# Probable alkaline/neutral invertase D (INVD), Arabidopsis thaliana [F4I2X9]

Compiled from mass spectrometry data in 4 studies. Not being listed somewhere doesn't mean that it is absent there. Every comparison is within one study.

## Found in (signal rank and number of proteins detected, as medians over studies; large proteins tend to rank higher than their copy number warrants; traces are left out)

- shoot: rank 3800 of 6100 (2 studies, 3600 to 4000)

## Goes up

- carbon starvation vs control with carbon, in atg5 knockout, in Arabidopsis thaliana plants: quantified only in atg5 carbon starvation (n=4)

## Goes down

- phosphite vs phosphate-starved, in Arabidopsis thaliana suspension cell cultures: 2.4× (n=4)